== Spleen metabolites in Berkeley sickle cell mice versus wild-type mice, positive-ion LC-MS ==

Spleens from Berkeley sickle cell mice were compared with those of wild-type mice at steady state. Berkeley mice carry human alpha globin and sickle beta globin in place of mouse globins and develop hemolytic anemia with an enlarged spleen. The spleen engulfs sickled red cells and also produces new red cells. Polar metabolites were measured by reversed-phase LC-MS in positive ion mode.

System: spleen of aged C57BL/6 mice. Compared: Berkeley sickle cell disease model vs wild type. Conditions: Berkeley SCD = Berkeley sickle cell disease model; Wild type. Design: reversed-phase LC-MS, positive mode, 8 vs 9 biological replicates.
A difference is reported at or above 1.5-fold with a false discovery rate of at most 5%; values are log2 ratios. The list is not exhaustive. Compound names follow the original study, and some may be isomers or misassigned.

Of 119 compounds compared, 16 were higher and 18 lower in “Berkeley SCD” than in “Wild type”.

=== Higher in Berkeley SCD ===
Metabolite	Log2 ratio	Replicates agreeing
8-Methoxykynurenic acid	+3.5	8/8
gamma-Glutamylcysteine	+2.3	8/8
CAR 4:0;DC	+1.4	8/8
dAMP	+1.2	7/8
N-Methylethanolamine phosphate	+1.2	8/8
CoA 18:2	+1.1	7/8
Biliverdin	+1.0	8/8
Acetylcholine	+1.0	8/8
gamma-Glutamyl-gamma-aminobutyric acid	+0.8	7/8
Carnosine	+0.8	8/8
Glycine	+0.8	8/8
S-Lactoylglutathione	+0.8	8/8
Glutathione	+0.7	8/8
Cysteinylglycine	+0.7	8/8
Ornithine	+0.7	8/8
Anthranilic acid	+0.7	8/8

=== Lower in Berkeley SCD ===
Molecule	Log2 ratio	Replicates agreeing
Indole-3-acetaldehyde	-2.6	8/8
Serotonin	-2.5	8/8
Dimethylglycine	-1.7	8/8
Hypotaurine	-1.4	8/8
Inosine	-1.2	7/8
Sphingosine	-1.1	8/8
Indoxyl	-1.1	8/8
CAR 20:4	-1.0	7/8
6-Phosphogluconic acid	-1.0	8/8
Indole-3-acetic acid	-1.0	8/8
Guanosine	-0.9	8/8
Creatine	-0.9	8/8
CAR 5:1	-0.8	8/8
Adenosine	-0.8	8/8
Nicotinamide	-0.8	8/8
Picolinic acid	-0.8	8/8
CAR 8:1	-0.7	7/8
Hypoxanthine	-0.7	7/8

Glutathione, its precursor gamma-glutamylcysteine, cysteinylglycine and S-lactoylglutathione are higher in sickle spleens, pointing to greater antioxidant demand. Biliverdin is also higher, consistent with heme breakdown after red cell engulfment. The Berkeley strain has a mixed genetic background, and the sickle spleen differs greatly in cell composition from a normal one.